# Homo sapiens NEUROD1 (Neurogenic differentiation factor 1) [Q13562]

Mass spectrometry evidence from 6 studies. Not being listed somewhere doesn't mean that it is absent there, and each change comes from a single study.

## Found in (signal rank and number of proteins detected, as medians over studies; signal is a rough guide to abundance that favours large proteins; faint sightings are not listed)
- D283 Med cells — no. 3700 of 9600 (1 study)
- medulloblastoma — no. 4900 of 7200 (1 study)

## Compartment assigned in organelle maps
- nucleus — NCI-H727 cells

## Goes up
- FAM134A/B/C triple knockout vs wild type [day-12 induced neurons derived from human H9 embryonic stem cells]: 1.3× (n=3)
- FAM134A/B/C and TEX264 quadruple knockout vs wild type [day-12 induced neurons derived from human H9 embryonic stem cells]: 1.3× (n=3)
- FAM134A/B/C, TEX264 and CCPG1 quintuple knockout vs wild type [day-12 induced neurons derived from human H9 embryonic stem cells]: 2.7× (n=3)
- CCPG1 loss added to FAM134A/B/C and TEX264 quadruple knockout (quintuple vs quadruple knockout) [day-12 induced neurons derived from human H9 embryonic stem cells]: 2× (n=3)
- ATG12 knockout vs wild type [day-12 induced neurons derived from human H9 embryonic stem cells]: 1.4× (n=3)

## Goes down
- day 15 of differentiation vs day 0, wild type [human LUHMES cells differentiated towards neurons in culture]: 2.2× (n=3)
- etoposide-resistant WERI-ETOR vs parental WERI-RB1 [human WERI-RB1 retinoblastoma cells]: 2× (n=5)